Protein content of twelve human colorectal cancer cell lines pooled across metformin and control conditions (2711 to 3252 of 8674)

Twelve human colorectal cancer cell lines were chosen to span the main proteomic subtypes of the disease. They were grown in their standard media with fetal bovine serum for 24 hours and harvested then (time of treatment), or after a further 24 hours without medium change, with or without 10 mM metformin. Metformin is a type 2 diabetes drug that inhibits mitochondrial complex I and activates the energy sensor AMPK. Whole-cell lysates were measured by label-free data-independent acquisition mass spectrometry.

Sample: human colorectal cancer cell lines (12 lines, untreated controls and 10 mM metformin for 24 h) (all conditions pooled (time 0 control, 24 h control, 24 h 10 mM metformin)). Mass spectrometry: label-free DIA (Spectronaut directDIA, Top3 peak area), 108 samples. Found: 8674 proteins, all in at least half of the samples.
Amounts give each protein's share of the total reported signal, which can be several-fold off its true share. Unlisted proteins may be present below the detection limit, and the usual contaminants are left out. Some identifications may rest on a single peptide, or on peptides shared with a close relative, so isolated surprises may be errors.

| rank | gene | amount (ppm) | found in |
| --- | --- | --- | --- |
| 2711 | ERMP1 | 51 | 100/108 |
| 2712 | PKN2 | 51 | 108/108 |
| 2713 | RETREG3 | 51 | 108/108 |
| 2714 | SLC30A7 | 51 | 108/108 |
| 2715 | NUP58 | 51 | 108/108 |
| 2716 | GPALPP1 | 51 | 108/108 |
| 2717 | RABGAP1 | 51 | 108/108 |
| 2718 | ATP2B1 | 51 | 108/108 |
| 2719 | PNPO | 51 | 108/108 |
| 2720 | NFIA | 51 | 104/108 |
| 2721 | NFYC | 51 | 108/108 |
| 2722 | SLC27A2 | 51 | 108/108 |
| 2723 | POGLUT3 | 51 | 108/108 |
| 2724 | TRIM21 | 51 | 108/108 |
| 2725 | TIMM23 | 51 | 108/108 |
| 2726 | HBS1L | 51 | 108/108 |
| 2727 | CDK3 | 51 | 107/108 |
| 2728 | RNASEH2C | 51 | 108/108 |
| 2729 | NUDT9 | 51 | 108/108 |
| 2730 | AURKAIP1 | 51 | 108/108 |
| 2731 | GTPBP4 | 51 | 108/108 |
| 2732 | APOBEC3B | 51 | 107/108 |
| 2733 | ITPK1 | 51 | 108/108 |
| 2734 | NDUFC2 | 51 | 108/108 |
| 2735 | IFIT3 | 51 | 107/108 |
| 2736 | RDH11 | 51 | 108/108 |
| 2737 | MAPK14 | 51 | 108/108 |
| 2738 | MAP2K3 | 51 | 108/108 |
| 2739 | MCAT | 51 | 108/108 |
| 2740 | MT-CYB | 51 | 108/108 |
| 2741 | TLK1 | 51 | 108/108 |
| 2742 | NAA20 | 51 | 108/108 |
| 2743 | CDK9 | 51 | 108/108 |
| 2744 | LEO1 | 51 | 108/108 |
| 2745 | RAB11FIP1 | 51 | 108/108 |
| 2746 | ALAD | 51 | 108/108 |
| 2747 | ATP5PF | 51 | 108/108 |
| 2748 | GOLT1B | 51 | 108/108 |
| 2749 | CERT1 | 51 | 108/108 |
| 2750 | FAM83H | 51 | 108/108 |
| 2751 | NRBP1 | 50 | 108/108 |
| 2752 | IL1RL1 | 50 | 107/108 |
| 2753 | DECR2 | 50 | 108/108 |
| 2754 | SH3GLB1 | 50 | 108/108 |
| 2755 | IMPDH1 | 50 | 108/108 |
| 2756 | HIKESHI | 50 | 108/108 |
| 2757 | ACSF2 | 50 | 108/108 |
| 2758 | DUSP12 | 50 | 108/108 |
| 2759 | TAPBP | 50 | 108/108 |
| 2760 | VAMP8 | 50 | 92/108 |
| 2761 | CD274 | 50 | 63/108 |
| 2762 | NIFK | 50 | 108/108 |
| 2763 | POP7 | 50 | 108/108 |
| 2764 | CNOT2 | 50 | 108/108 |
| 2765 | VMP1 | 50 | 108/108 |
| 2766 | TMEM192 | 50 | 108/108 |
| 2767 | RAB8A | 50 | 108/108 |
| 2768 | BICDL2 | 50 | 97/108 |
| 2769 | NAA10 | 50 | 108/108 |
| 2770 | SCAMP2 | 50 | 108/108 |
| 2771 | ANKS6 | 50 | 108/108 |
| 2772 | STAMBP | 50 | 108/108 |
| 2773 | MICOS10 | 50 | 108/108 |
| 2774 | RABL3 | 50 | 108/108 |
| 2775 | C11orf54 | 50 | 108/108 |
| 2776 | FASTKD2 | 50 | 108/108 |
| 2777 | RPL7L1 | 50 | 108/108 |
| 2778 | NT5C3A | 50 | 108/108 |
| 2779 | UTP6 | 50 | 108/108 |
| 2780 | ABCA2 | 50 | 107/108 |
| 2781 | PRRC1 | 50 | 108/108 |
| 2782 | CLIP2 | 49 | 108/108 |
| 2783 | STIL | 49 | 99/108 |
| 2784 | EBNA1BP2 | 49 | 108/108 |
| 2785 | TRMT6 | 49 | 108/108 |
| 2786 | GPA33 | 49 | 84/108 |
| 2787 | RBBP7 | 49 | 108/108 |
| 2788 | CRNKL1 | 49 | 108/108 |
| 2789 | PCMT1 | 49 | 108/108 |
| 2790 | INTS15 | 49 | 107/108 |
| 2791 | AAK1 | 49 | 108/108 |
| 2792 | PPP1R7 | 49 | 108/108 |
| 2793 | ARFGAP3 | 49 | 108/108 |
| 2794 | KDELR2 | 49 | 108/108 |
| 2795 | RBM27 | 49 | 108/108 |
| 2796 | MT-ND6 | 49 | 108/108 |
| 2797 | NDUFA11 | 49 | 108/108 |
| 2798 | PCCB | 49 | 108/108 |
| 2799 | MIF4GD | 49 | 107/108 |
| 2800 | NUDCD3 | 49 | 108/108 |
| 2801 | NDUFA13 | 49 | 108/108 |
| 2802 | POLR1F | 49 | 108/108 |
| 2803 | AAAS | 49 | 108/108 |
| 2804 | DMRTA2 | 49 | 79/108 |
| 2805 | DIDO1 | 49 | 108/108 |
| 2806 | DHPS | 49 | 108/108 |
| 2807 | NUCB1 | 49 | 108/108 |
| 2808 | HMGA2 | 49 | 108/108 |
| 2809 | KGD4 | 49 | 108/108 |
| 2810 | BCKDHA | 49 | 108/108 |
| 2811 | TFCP2 | 49 | 108/108 |
| 2812 | CRMP1 | 49 | 82/108 |
| 2813 | CTSH | 49 | 108/108 |
| 2814 | LIMS1 | 49 | 108/108 |
| 2815 | OPA3 | 49 | 108/108 |
| 2816 | PROCR | 49 | 108/108 |
| 2817 | BABAM2 | 49 | 108/108 |
| 2818 | GLRX5 | 49 | 108/108 |
| 2819 | EIPR1 | 49 | 108/108 |
| 2820 | UBTF | 49 | 108/108 |
| 2821 | NFATC2IP | 49 | 108/108 |
| 2822 | TOP2A | 49 | 108/108 |
| 2823 | THOC6 | 49 | 108/108 |
| 2824 | MEA1 | 48 | 106/108 |
| 2825 | EFL1 | 48 | 108/108 |
| 2826 | RPIA | 48 | 108/108 |
| 2827 | H1-10 | 48 | 108/108 |
| 2828 | ARHGDIB | 48 | 105/108 |
| 2829 | CYP27A1 | 48 | 88/108 |
| 2830 | FBXW9 | 48 | 108/108 |
| 2831 | SHPRH | 48 | 108/108 |
| 2832 | GTPBP1 | 48 | 108/108 |
| 2833 | PPP1R2 | 48 | 108/108 |
| 2834 | NECAP2 | 48 | 108/108 |
| 2835 | POLR3H | 48 | 107/108 |
| 2836 | ATAD3B | 48 | 108/108 |
| 2837 | APOO | 48 | 108/108 |
| 2838 | MCCC1 | 48 | 108/108 |
| 2839 | FILIP1L | 48 | 108/108 |
| 2840 | TRIOBP | 48 | 108/108 |
| 2841 | ELP4 | 48 | 107/108 |
| 2842 | STAT3 | 48 | 108/108 |
| 2843 | NHERF1 | 48 | 108/108 |
| 2844 | EXOC7 | 48 | 108/108 |
| 2845 | TOR1AIP2 | 48 | 108/108 |
| 2846 | TBL1X | 48 | 108/108 |
| 2847 | NEDD8 | 48 | 108/108 |
| 2848 | ATP6V0A1 | 48 | 108/108 |
| 2849 | ACP2 | 48 | 108/108 |
| 2850 | AASDHPPT | 48 | 108/108 |
| 2851 | NUP188 | 48 | 108/108 |
| 2852 | PMVK | 48 | 108/108 |
| 2853 | RAP1GDS1 | 48 | 108/108 |
| 2854 | ZNRD2 | 48 | 108/108 |
| 2855 | PSME3IP1 | 48 | 108/108 |
| 2856 | IVNS1ABP | 48 | 108/108 |
| 2857 | MGME1 | 48 | 108/108 |
| 2858 | ORMDL2 | 48 | 108/108 |
| 2859 | TRAPPC4 | 48 | 108/108 |
| 2860 | CHMP4C | 48 | 102/108 |
| 2861 | EIF1 | 48 | 102/108 |
| 2862 | IPO11 | 48 | 108/108 |
| 2863 | APP | 48 | 108/108 |
| 2864 | TACC3 | 48 | 108/108 |
| 2865 | CLDN1 | 48 | 85/108 |
| 2866 | PARD6B | 48 | 108/108 |
| 2867 | BRF1 | 48 | 105/108 |
| 2868 | HSPBP1 | 48 | 108/108 |
| 2869 | FTO | 48 | 108/108 |
| 2870 | ICAM1 | 48 | 106/108 |
| 2871 | ASCL4 | 48 | 96/108 |
| 2872 | PDP1 | 48 | 108/108 |
| 2873 | SMPDL3B | 48 | 108/108 |
| 2874 | ANGPTL4 | 48 | 97/108 |
| 2875 | SPINT2 | 48 | 93/108 |
| 2876 | HACD2 | 47 | 108/108 |
| 2877 | ARFGEF2 | 47 | 108/108 |
| 2878 | FKBP15 | 47 | 108/108 |
| 2879 | BRD4 | 47 | 108/108 |
| 2880 | NDUFB10 | 47 | 108/108 |
| 2881 | NOL9 | 47 | 108/108 |
| 2882 | OSBPL8 | 47 | 108/108 |
| 2883 | DDX50 | 47 | 108/108 |
| 2884 | C9orf78 | 47 | 108/108 |
| 2885 | WASHC2C | 47 | 108/108 |
| 2886 | ACOT1 | 47 | 106/108 |
| 2887 | TBRG4 | 47 | 108/108 |
| 2888 | ZFPL1 | 47 | 108/108 |
| 2889 | CCDC14 | 47 | 73/108 |
| 2890 | XAB2 | 47 | 108/108 |
| 2891 | FERMT2 | 47 | 82/108 |
| 2892 | NKRF | 47 | 108/108 |
| 2893 | CSNK2A2 | 47 | 107/108 |
| 2894 | MRI1 | 47 | 108/108 |
| 2895 | CCDC134 | 47 | 108/108 |
| 2896 | SLC67A1 | 47 | 101/108 |
| 2897 | ATP6V1H | 47 | 108/108 |
| 2898 | MLF2 | 47 | 108/108 |
| 2899 | MRPL50 | 47 | 108/108 |
| 2900 | PRR15 | 47 | 89/108 |
| 2901 | TRAF2 | 47 | 108/108 |
| 2902 | RIN1 | 47 | 106/108 |
| 2903 | NQO2 | 47 | 107/108 |
| 2904 | CA2 | 47 | 106/108 |
| 2905 | SMIM20 | 47 | 99/108 |
| 2906 | THOC2 | 47 | 108/108 |
| 2907 | ACTR10 | 47 | 108/108 |
| 2908 | SYVN1 | 47 | 108/108 |
| 2909 | CENPB | 47 | 107/108 |
| 2910 | ERBIN | 47 | 108/108 |
| 2911 | UGT1A6 | 47 | 83/108 |
| 2912 | OPA1 | 47 | 108/108 |
| 2913 | ITPR2 | 47 | 108/108 |
| 2914 | MFN2 | 47 | 108/108 |
| 2915 | GALNT2 | 47 | 108/108 |
| 2916 | CTSC | 47 | 108/108 |
| 2917 | MRPS15 | 47 | 108/108 |
| 2918 | LMAN1 | 46 | 101/108 |
| 2919 | AK6 | 46 | 108/108 |
| 2920 | AFDN | 46 | 108/108 |
| 2921 | GPS2 | 46 | 104/108 |
| 2922 | SLC16A6 | 46 | 64/108 |
| 2923 | SENP3 | 46 | 108/108 |
| 2924 | GLB1 | 46 | 108/108 |
| 2925 | MED13 | 46 | 108/108 |
| 2926 | CDKN2AIP | 46 | 108/108 |
| 2927 | PAAF1 | 46 | 108/108 |
| 2928 | SLC25A12 | 46 | 108/108 |
| 2929 | GYG1 | 46 | 108/108 |
| 2930 | TRAPPC8 | 46 | 108/108 |
| 2931 | TPP1 | 46 | 108/108 |
| 2932 | NOC4L | 46 | 108/108 |
| 2933 | LRRC40 | 46 | 108/108 |
| 2934 | GPKOW | 46 | 108/108 |
| 2935 | KMT2C | 46 | 108/108 |
| 2936 | LEMD2 | 46 | 108/108 |
| 2937 | DDX10 | 46 | 108/108 |
| 2938 | MT-ND2 | 46 | 107/108 |
| 2939 | TMEM41B | 46 | 108/108 |
| 2940 | GPD1L | 46 | 108/108 |
| 2941 | PDCD4 | 46 | 108/108 |
| 2942 | FDFT1 | 46 | 108/108 |
| 2943 | MRPS30 | 46 | 108/108 |
| 2944 | TMEM165 | 46 | 108/108 |
| 2945 | ARHGEF2 | 46 | 108/108 |
| 2946 | LYPLA2 | 46 | 108/108 |
| 2947 | LLPH | 46 | 108/108 |
| 2948 | FNBP1L | 46 | 108/108 |
| 2949 | MRPL53 | 46 | 108/108 |
| 2950 | NRF1 | 46 | 108/108 |
| 2951 | RNASEH2B | 46 | 108/108 |
| 2952 | PEF1 | 46 | 108/108 |
| 2953 | ATL2 | 46 | 108/108 |
| 2954 | COMTD1 | 46 | 108/108 |
| 2955 | CDC42EP1 | 46 | 108/108 |
| 2956 | UBE3A | 46 | 108/108 |
| 2957 | CFAP298 | 46 | 108/108 |
| 2958 | VPS25 | 46 | 108/108 |
| 2959 | DERA | 46 | 108/108 |
| 2960 | ZNF407 | 45 | 100/108 |
| 2961 | RNF20 | 45 | 108/108 |
| 2962 | TMEM11 | 45 | 108/108 |
| 2963 | MMS19 | 45 | 108/108 |
| 2964 | ARHGAP17 | 45 | 108/108 |
| 2965 | WDFY1 | 45 | 108/108 |
| 2966 | PLEKHA6 | 45 | 106/108 |
| 2967 | CDIPT | 45 | 108/108 |
| 2968 | UAP1 | 45 | 108/108 |
| 2969 | NELFA | 45 | 108/108 |
| 2970 | MIPEP | 45 | 108/108 |
| 2971 | ANK2 | 45 | 108/108 |
| 2972 | EXOC2 | 45 | 108/108 |
| 2973 | SEC63 | 45 | 108/108 |
| 2974 | NT5C | 45 | 108/108 |
| 2975 | CDK4 | 45 | 108/108 |
| 2976 | MRPL3 | 45 | 108/108 |
| 2977 | FLNC | 45 | 108/108 |
| 2978 | GNA13 | 45 | 108/108 |
| 2979 | UGT8 | 45 | 107/108 |
| 2980 | TMED2 | 45 | 108/108 |
| 2981 | FMR1 | 45 | 108/108 |
| 2982 | DPP9 | 45 | 108/108 |
| 2983 | TMEM102 | 45 | 108/108 |
| 2984 | PDZD11 | 45 | 108/108 |
| 2985 | INTS13 | 45 | 108/108 |
| 2986 | CHMP5 | 45 | 108/108 |
| 2987 | AGPAT5 | 45 | 108/108 |
| 2988 | LPCAT1 | 45 | 108/108 |
| 2989 | RBMS1 | 45 | 92/108 |
| 2990 | USP15 | 45 | 108/108 |
| 2991 | GIT1 | 45 | 108/108 |
| 2992 | GUSB | 45 | 108/108 |
| 2993 | RPL37A | 45 | 108/108 |
| 2994 | HINT2 | 45 | 107/108 |
| 2995 | PRMT3 | 45 | 108/108 |
| 2996 | BMS1 | 45 | 108/108 |
| 2997 | SMNDC1 | 44 | 108/108 |
| 2998 | HIRIP3 | 44 | 108/108 |
| 2999 | SOX9 | 44 | 102/108 |
| 3000 | MFAP1 | 44 | 108/108 |
| 3001 | FAM3C | 44 | 108/108 |
| 3002 | RFT1 | 44 | 106/108 |
| 3003 | COG5 | 44 | 108/108 |
| 3004 | INPP1 | 44 | 108/108 |
| 3005 | PIN4 | 44 | 108/108 |
| 3006 | TEX10 | 44 | 108/108 |
| 3007 | UQCC3 | 44 | 108/108 |
| 3008 | EVPL | 44 | 108/108 |
| 3009 | WDR55 | 44 | 108/108 |
| 3010 | TMED7 | 44 | 108/108 |
| 3011 | CCDC9 | 44 | 108/108 |
| 3012 | VAMP2 | 44 | 106/108 |
| 3013 | LSM6 | 44 | 108/108 |
| 3014 | HEATR3 | 44 | 108/108 |
| 3015 | CDK7 | 44 | 108/108 |
| 3016 | MSH6 | 44 | 108/108 |
| 3017 | QRICH1 | 44 | 108/108 |
| 3018 | MMP15 | 44 | 107/108 |
| 3019 | AAR2 | 44 | 108/108 |
| 3020 | GOPC | 44 | 108/108 |
| 3021 | PLSCR1 | 44 | 108/108 |
| 3022 | PPIL4 | 44 | 108/108 |
| 3023 | C9orf72 | 44 | 96/108 |
| 3024 | TAB1 | 44 | 108/108 |
| 3025 | FUCA2 | 44 | 108/108 |
| 3026 | DNTTIP2 | 44 | 108/108 |
| 3027 | RILPL1 | 44 | 107/108 |
| 3028 | NBN | 44 | 108/108 |
| 3029 | CELF1 | 44 | 108/108 |
| 3030 | GAA | 44 | 108/108 |
| 3031 | GSPT2 | 44 | 108/108 |
| 3032 | SWAP70 | 44 | 108/108 |
| 3033 | MICU3 | 44 | 82/108 |
| 3034 | LARS2 | 44 | 108/108 |
| 3035 | EMC8 | 44 | 108/108 |
| 3036 | STRN3 | 44 | 108/108 |
| 3037 | AKAP1 | 44 | 108/108 |
| 3038 | NUP62 | 44 | 108/108 |
| 3039 | TXLNG | 44 | 108/108 |
| 3040 | YTHDF2 | 44 | 108/108 |
| 3041 | TACC2 | 44 | 108/108 |
| 3042 | CWF19L1 | 44 | 108/108 |
| 3043 | NSDHL | 44 | 108/108 |
| 3044 | BANF1 | 43 | 108/108 |
| 3045 | PNKD | 43 | 108/108 |
| 3046 | PLBD1 | 43 | 103/108 |
| 3047 | TMEM205 | 43 | 108/108 |
| 3048 | LAMTOR3 | 43 | 108/108 |
| 3049 | CFAP20 | 43 | 108/108 |
| 3050 | GON7 | 43 | 108/108 |
| 3051 | RNASET2 | 43 | 108/108 |
| 3052 | PAPSS2 | 43 | 108/108 |
| 3053 | USP47 | 43 | 108/108 |
| 3054 | SLC4A1AP | 43 | 108/108 |
| 3055 | RPS6KA1 | 43 | 108/108 |
| 3056 | YME1L1 | 43 | 108/108 |
| 3057 | CNIH4 | 43 | 100/108 |
| 3058 | C1orf122 | 43 | 108/108 |
| 3059 | LPCAT3 | 43 | 108/108 |
| 3060 | NOC3L | 43 | 108/108 |
| 3061 | PHYKPL | 43 | 108/108 |
| 3062 | BEND3 | 43 | 106/108 |
| 3063 | USP24 | 43 | 108/108 |
| 3064 | POLR3B | 43 | 108/108 |
| 3065 | AGPAT1 | 43 | 108/108 |
| 3066 | ENAH | 43 | 100/108 |
| 3067 | AP3M1 | 43 | 108/108 |
| 3068 | GTF2A1 | 43 | 108/108 |
| 3069 | PDPR | 43 | 108/108 |
| 3070 | GSDME | 43 | 77/108 |
| 3071 | ZW10 | 43 | 108/108 |
| 3072 | GM2A | 43 | 108/108 |
| 3073 | TERF2IP | 43 | 108/108 |
| 3074 | HDAC2 | 43 | 108/108 |
| 3075 | PARP4 | 43 | 108/108 |
| 3076 | NADK2 | 43 | 108/108 |
| 3077 | MRPL4 | 43 | 108/108 |
| 3078 | TAF9B | 43 | 108/108 |
| 3079 | TRAF3 | 43 | 100/108 |
| 3080 | MFF | 43 | 108/108 |
| 3081 | TACO1 | 43 | 108/108 |
| 3082 | SLC35A4 | 43 | 108/108 |
| 3083 | BCL2L1 | 43 | 108/108 |
| 3084 | RIOK3 | 43 | 107/108 |
| 3085 | BCORL1 | 43 | 108/108 |
| 3086 | ACADS | 43 | 108/108 |
| 3087 | TBC1D9B | 43 | 108/108 |
| 3088 | TRMT61A | 43 | 108/108 |
| 3089 | CHCHD10 | 43 | 99/108 |
| 3090 | LIPT2 | 43 | 103/108 |
| 3091 | RAB22A | 42 | 108/108 |
| 3092 | DHX16 | 42 | 108/108 |
| 3093 | GCLM | 42 | 108/108 |
| 3094 | TM4SF1 | 42 | 108/108 |
| 3095 | CORO7 | 42 | 108/108 |
| 3096 | TMEM160 | 42 | 108/108 |
| 3097 | MMAB | 42 | 108/108 |
| 3098 | POLR1B | 42 | 108/108 |
| 3099 | COA3 | 42 | 108/108 |
| 3100 | NCBP3 | 42 | 108/108 |
| 3101 | GATD1 | 42 | 108/108 |
| 3102 | METTL2B | 42 | 108/108 |
| 3103 | AKT1S1 | 42 | 108/108 |
| 3104 | PARP12 | 42 | 108/108 |
| 3105 | ISOC2 | 42 | 108/108 |
| 3106 | CMSS1 | 42 | 108/108 |
| 3107 | PPFIBP1 | 42 | 108/108 |
| 3108 | GRK2 | 42 | 108/108 |
| 3109 | MMTAG2 | 42 | 108/108 |
| 3110 | AP1AR | 42 | 107/108 |
| 3111 | MRPS24 | 42 | 108/108 |
| 3112 | CASP6 | 42 | 108/108 |
| 3113 | BAX | 42 | 101/108 |
| 3114 | LAMTOR5 | 42 | 108/108 |
| 3115 | CRBN | 42 | 107/108 |
| 3116 | VKORC1L1 | 42 | 108/108 |
| 3117 | NCOA5 | 42 | 108/108 |
| 3118 | WDR36 | 42 | 108/108 |
| 3119 | BPIFA1 | 42 | 107/108 |
| 3120 | NXN | 42 | 108/108 |
| 3121 | ADGRE5 | 42 | 108/108 |
| 3122 | EPS8L3 | 42 | 96/108 |
| 3123 | CLP1 | 42 | 108/108 |
| 3124 | DAP | 42 | 106/108 |
| 3125 | NHERF2 | 42 | 108/108 |
| 3126 | PAF1 | 42 | 108/108 |
| 3127 | NECTIN2 | 42 | 108/108 |
| 3128 | GPAA1 | 42 | 108/108 |
| 3129 | FBP1 | 42 | 98/108 |
| 3130 | HABP4 | 42 | 107/108 |
| 3131 | SERPINB6 | 42 | 108/108 |
| 3132 | KYAT3 | 42 | 108/108 |
| 3133 | TENM1 | 42 | 108/108 |
| 3134 | CIAO2A | 42 | 108/108 |
| 3135 | WIPI2 | 42 | 108/108 |
| 3136 | ADPRS | 42 | 108/108 |
| 3137 | HIP1 | 42 | 108/108 |
| 3138 | TPD52L1 | 42 | 100/108 |
| 3139 | PAPPA | 42 | 64/108 |
| 3140 | GSTM2 | 42 | 90/108 |
| 3141 | SDHD | 42 | 108/108 |
| 3142 | UCK2 | 42 | 108/108 |
| 3143 | EARS2 | 41 | 108/108 |
| 3144 | NFATC4 | 41 | 108/108 |
| 3145 | LUM | 41 | 98/108 |
| 3146 | LAMTOR4 | 41 | 108/108 |
| 3147 | LSM3 | 41 | 108/108 |
| 3148 | SH2D4A | 41 | 108/108 |
| 3149 | SIPA1 | 41 | 108/108 |
| 3150 | R3HCC1 | 41 | 105/108 |
| 3151 | OLFM4 | 41 | 82/108 |
| 3152 | MRPL43 | 41 | 108/108 |
| 3153 | LCN2 | 41 | 106/108 |
| 3154 | MTPAP | 41 | 108/108 |
| 3155 | CWC27 | 41 | 108/108 |
| 3156 | ERG28 | 41 | 106/108 |
| 3157 | TRAPPC5 | 41 | 108/108 |
| 3158 | CMTR1 | 41 | 108/108 |
| 3159 | ITGA3 | 41 | 108/108 |
| 3160 | RAB4B | 41 | 108/108 |
| 3161 | SLFN5 | 41 | 102/108 |
| 3162 | JUND | 41 | 108/108 |
| 3163 | PRKAR1A | 41 | 108/108 |
| 3164 | MT-CO1 | 41 | 108/108 |
| 3165 | DBT | 41 | 108/108 |
| 3166 | TMEM97 | 41 | 101/108 |
| 3167 | C8orf82 | 41 | 108/108 |
| 3168 | PFN3 | 41 | 107/108 |
| 3169 | WDR11 | 41 | 108/108 |
| 3170 | ACSL4 | 41 | 108/108 |
| 3171 | CDK5RAP2 | 41 | 107/108 |
| 3172 | SEC24D | 41 | 108/108 |
| 3173 | ARMT1 | 41 | 108/108 |
| 3174 | SETD7 | 41 | 108/108 |
| 3175 | LYAR | 41 | 108/108 |
| 3176 | FADD | 41 | 108/108 |
| 3177 | UHRF1 | 41 | 108/108 |
| 3178 | L2HGDH | 41 | 108/108 |
| 3179 | GFER | 41 | 108/108 |
| 3180 | BAG2 | 41 | 108/108 |
| 3181 | ESRP2 | 41 | 107/108 |
| 3182 | GDF15 | 41 | 108/108 |
| 3183 | ST6GALNAC4 | 41 | 101/108 |
| 3184 | LRRC75A | 41 | 97/108 |
| 3185 | AGL | 41 | 108/108 |
| 3186 | DCAF7 | 41 | 108/108 |
| 3187 | VAMP7 | 41 | 101/108 |
| 3188 | RPP25L | 41 | 108/108 |
| 3189 | MRPS26 | 40 | 108/108 |
| 3190 | MRPL11 | 40 | 108/108 |
| 3191 | RABGGTB | 40 | 108/108 |
| 3192 | RNF214 | 40 | 108/108 |
| 3193 | CCNK | 40 | 108/108 |
| 3194 | DIP2B | 40 | 108/108 |
| 3195 | PPP4R3A | 40 | 108/108 |
| 3196 | S100A13 | 40 | 108/108 |
| 3197 | UBE2A | 40 | 108/108 |
| 3198 | WDHD1 | 40 | 108/108 |
| 3199 | LTV1 | 40 | 108/108 |
| 3200 | SETD3 | 40 | 108/108 |
| 3201 | THYN1 | 40 | 108/108 |
| 3202 | CLIC4 | 40 | 108/108 |
| 3203 | AKAP9 | 40 | 108/108 |
| 3204 | LRRC57 | 40 | 108/108 |
| 3205 | ANKRD36/ANKRD36C/ANKRD36B | 40 | 98/108 |
| 3206 | SATB1 | 40 | 96/108 |
| 3207 | BST2 | 40 | 89/108 |
| 3208 | ATG12 | 40 | 107/108 |
| 3209 | BRCC3 | 40 | 108/108 |
| 3210 | POLG | 40 | 108/108 |
| 3211 | HSD17B8 | 40 | 101/108 |
| 3212 | MBD3 | 40 | 108/108 |
| 3213 | HSD17B11 | 40 | 108/108 |
| 3214 | UTP3 | 40 | 108/108 |
| 3215 | ST14 | 40 | 99/108 |
| 3216 | PRKD3 | 40 | 108/108 |
| 3217 | MFSD10 | 40 | 108/108 |
| 3218 | PTK2 | 40 | 108/108 |
| 3219 | SREK1 | 40 | 108/108 |
| 3220 | ITGAV | 40 | 108/108 |
| 3221 | PEX14 | 40 | 108/108 |
| 3222 | DENND5B | 40 | 108/108 |
| 3223 | CLASP1 | 40 | 108/108 |
| 3224 | RBM12B | 40 | 108/108 |
| 3225 | ABHD12 | 40 | 108/108 |
| 3226 | MYD88 | 40 | 108/108 |
| 3227 | PPP2R1B | 40 | 108/108 |
| 3228 | ALDH1A3 | 40 | 108/108 |
| 3229 | NOL10 | 40 | 108/108 |
| 3230 | LYN | 40 | 108/108 |
| 3231 | STX8 | 40 | 108/108 |
| 3232 | CDK11A | 40 | 106/108 |
| 3233 | TACSTD2 | 40 | 80/108 |
| 3234 | GTF2A2 | 40 | 106/108 |
| 3235 | S100A4 | 40 | 86/108 |
| 3236 | UNC119B | 40 | 108/108 |
| 3237 | AMDHD2 | 40 | 108/108 |
| 3238 | HYPK | 40 | 108/108 |
| 3239 | FARP1 | 40 | 103/108 |
| 3240 | TLE3 | 40 | 108/108 |
| 3241 | UQCRH | 39 | 108/108 |
| 3242 | ARMC6 | 39 | 108/108 |
| 3243 | C6orf132 | 39 | 108/108 |
| 3244 | CNOT3 | 39 | 108/108 |
| 3245 | YES1 | 39 | 108/108 |
| 3246 | PPP4R1 | 39 | 108/108 |
| 3247 | ARPC5L | 39 | 108/108 |
| 3248 | SLC25A1 | 39 | 108/108 |
| 3249 | APBA3 | 39 | 106/108 |
| 3250 | NXF1 | 39 | 108/108 |
| 3251 | TRIM16 | 39 | 108/108 |
| 3252 | EXOC1 | 39 | 108/108 |